MYL6B Myosin light chain 6B, Bos taurus

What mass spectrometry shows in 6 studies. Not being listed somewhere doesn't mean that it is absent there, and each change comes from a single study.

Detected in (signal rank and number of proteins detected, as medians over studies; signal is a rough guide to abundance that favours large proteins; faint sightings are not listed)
skeletal muscle  no. 32 of 590 (2 studies, 18 to 46)
longissimus thoracis muscle  no. 97 of 600 (1 study)
foodcrust  no. 120 of 230 (1 study)
testis  no. 1200 of 4400 (1 study)
myoblasts  no. 2100 of 4800 (1 study)

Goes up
conventional differentiation medium vs undifferentiated myoblasts in myoblast medium [primary bovine myoblast lines derived from skeletal muscle and expanded in culture]: 6.7-fold (n=2)